Thiamine pyrophosphate

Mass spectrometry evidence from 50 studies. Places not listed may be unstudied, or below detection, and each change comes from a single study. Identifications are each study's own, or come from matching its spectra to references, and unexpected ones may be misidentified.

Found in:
- liver (Mus musculus)	7 studies
- infected red blood cells (Plasmodium falciparum with Homo sapiens)	6 studies
- left ventricle (Homo sapiens)	3 studies
- heart (Mus musculus)	3 studies
- cultured cells (Escherichia coli)	2 studies
- right ventricle (Homo sapiens)	2 studies
- right ventricle (Rattus norvegicus)	2 studies
- pancreas (Homo sapiens)	1 study
- red blood cells (Homo sapiens)	1 study
- colorectal cancer cells (Homo sapiens)	1 study
- esophagus (Homo sapiens)	1 study
- U2OS cells (Homo sapiens)	1 study
- MIA PaCa-2 cells (Homo sapiens)	1 study
- CAR-T cells (Homo sapiens)	1 study
- IMR-90 cells (Homo sapiens)	1 study
- A-498 cells (Homo sapiens)	1 study
- UMRC-2 cells (Homo sapiens)	1 study
- UMRC-6 cells (Homo sapiens)	1 study
- right atrium (Homo sapiens)	1 study
- lung (Mus musculus)	1 study
- kidney cortex (Mus musculus)	1 study
- podocytes (Mus musculus)	1 study
- hematopoietic stem and progenitor cells (Mus musculus)	1 study
- tumor-infiltrating neutrophils (Mus musculus)	1 study
- intestinal epithelial cells (Mus musculus)	1 study
- mesenchymal stem cells (Mus musculus)	1 study
- hypothalamus neurons (Mus musculus)	1 study
- kidney (Mus musculus)	1 study
- cecum (Mus musculus)	1 study
- small intestine (Mus musculus)	1 study
- peritoneal macrophages (Mus musculus)	1 study
- peritoneal macrophages (Mus musculus with Salmonella enterica)	1 study
- gastrocnemius muscle (Mus musculus)	1 study
- extensor digitorum longus muscle (Mus musculus)	1 study
- soleus muscle (Mus musculus)	1 study
- blood serum (Mus musculus)	1 study
- lung tumor-derived cell lines (Mus musculus)	1 study
- CD8+ T cells (Mus musculus)	1 study
- infected red blood cells (Plasmodium falciparum)	1 study
- cultured cells (Porphyromonas gingivalis)	1 study
- liver (Rattus norvegicus)	1 study

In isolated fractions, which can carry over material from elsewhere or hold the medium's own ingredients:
- mesenchymal stem cells, cytosol (Mus musculus)	1 study
- mesenchymal stem cells, mitochondria (Mus musculus)	1 study

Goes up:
- early stage ESCC tumour vs normal tissue, in esophageal mucosa tissue from people with or without esophageal squamous cell carcinoma: 1.6-fold (n=16)
- Pgc1-alpha overexpression vs Tug1 knockdown alone, in differentiated mouse podocyte cell line cells: 12-fold (n=3)

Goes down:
- Pgd knockout vs Pgd flox/flox control, in activated splenic CD8+ T cells from mice, cultured 24 h with anti-CD3, anti-CD28 and IL-2: 2.1-fold (n=3)
- RBP42 knockdown (2 days) vs wild type, in bloodstream-form Trypanosoma brucei brucei RBP42Ty1 conditional knockdown cells: 2.3-fold (n=4)
- high-fat high-sucrose diet vs chow diet, in liver of adult male C57BL/6J mice: 2.3-fold (n=3)
- high-fat diet vs normal chow diet, in liver of adult male and female C57BL/6J mice: 2.4-fold (n=39)
- adaptation to 25 uM cystine for 4 weeks vs control, in human MiaPaCa-2 pancreatic cancer cells: 1.6-fold (n=3)
- Tug1 knockdown vs pLKO control, in differentiated mouse podocyte cell line cells: 6.1-fold (n=3)
- SLC1A1 knockout vs non-targeting control guide, in human UMRC-6 clear cell renal carcinoma cells expressing CRISPR guides: 2-fold (n=3)